# Large ribosomal subunit protein eL28 (Rpl28) in Rattus norvegicus [P17702]

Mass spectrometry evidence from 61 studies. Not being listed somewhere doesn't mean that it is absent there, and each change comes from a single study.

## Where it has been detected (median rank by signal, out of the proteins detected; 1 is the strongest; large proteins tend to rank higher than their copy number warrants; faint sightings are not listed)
- INS-1 cells — no. 210 of 5000 (1 study)
- RCS cells — no. 200 of 3400 (1 study)
- kidney tubules — no. 350 of 5900 (1 study)
- cultured neuronal cells — no. 380 of 6300 (1 study)
- primary hepatocytes — no. 240 of 2200 (1 study)
- glomerulus — no. 430 of 6200 (1 study)
- submandibular gland — no. 510 of 4700 (1 study)
- cerebral cortex — no. 500 of 3900 (1 study)
- atrial cardiomyocytes — no. 580 of 4400 (1 study)
- oligodendrocyte precursor cells — no. 540 of 3400 (1 study)
- bone marrow mesenchymal stromal cells — no. 890 of 7300 (1 study)
- INS-1 832/13 cells — no. 610 of 3200 (1 study)
- PC12 cells — no. 620 of 2700 (2 studies, 610 to 640)
- left ventricle — no. 900 of 5400 (1 study)
- cardiomyocytes — no. 790 of 4000 (3 studies, 770 to 920)
- right ventricle — no. 1000 of 5300 (1 study)
- liver — no. 760 of 2900 (8 studies, middle half 630 to 810)
- ovary — no. 720 of 2400 (1 study)
- cardiac fibroblasts — no. 790 of 2800 (1 study)
- lung — no. 1200 of 6400 (2 studies, 990 to 1400)
- neurointermediate lobe of pituitary — no. 1300 of 7800 (1 study)
- cortical neurons — no. 1100 of 4700 (1 study)
- spleen — no. 870 of 2600 (1 study)
- right atrium — no. 1300 of 5700 (1 study)
- ependymal cells — no. 610 of 1100 (1 study)
- testis — no. 970 of 2900 (2 studies, 900 to 1000)
- spinal cord — no. 1200 of 3900 (2 studies, 540 to 1800)
- brain — no. 1000 of 2800 (5 studies, 930 to 1600)
- kidney — no. 1000 of 2900 (3 studies, 570 to 1100)
- C6 cells — no. 740 of 1300 (1 study)
- colon — no. 900 of 1800 (1 study)
- left atrium — no. 1600 of 5600 (1 study)
- neocortex — no. 1200 of 3300 (1 study)
- heart — no. 1200 of 3100 (4 studies, 620 to 2800)
- heart left ventricle — no. 1300 of 3300 (4 studies, 970 to 1700)
- medial amygdala — no. 1600 of 4500 (1 study)
- astrocytes — no. 1500 of 3700 (1 study)
- hippocampus — no. 1800 of 4800 (5 studies, 820 to 3000)
- frontal cortex — no. 2000 of 5800 (2 studies, 1800 to 2300)
- lateral septum — no. 1700 of 3800 (1 study)
- medial prefrontal cortex — no. 1900 of 4500 (1 study)
- skeletal muscle — no. 1200 of 1700 (1 study)
- cochlea — no. 1400 of 2000 (1 study)
- heart ventricle — no. 1500 of 2100 (1 study)

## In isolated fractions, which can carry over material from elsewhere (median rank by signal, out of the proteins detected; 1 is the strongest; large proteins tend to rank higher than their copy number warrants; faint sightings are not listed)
- forebrain, nucleus — no. 180 of 850 (1 study)
- cultured neuronal cells, culture medium — no. 390 of 2900 (1 study)
- brain, synaptic vesicles — no. 630 of 3200 (1 study)
- right ventricle, mitochondria — no. 660 of 2500 (1 study)

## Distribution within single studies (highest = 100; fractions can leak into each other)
- liver 100, testis 72, spleen 59, kidney 54, down to heart 17

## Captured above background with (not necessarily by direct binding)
- pull-downs from primary rat cortical neuron cultures | Lys63-ubiquitin pull-down vs control pull-down | 28x (n=3)

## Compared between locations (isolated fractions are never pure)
- heart tissue of rats | left atrium vs left ventricle | 2.6x lower (n=3)
- Rattus norvegicus | liver vs brain | 2.7x higher (n=8, technical repeats)
- Rattus norvegicus | skeletal muscle vs liver, both fresh frozen | 2.7x lower (n=4)
- Rattus norvegicus | testis vs liver, both fresh frozen | 1.6x lower (n=4)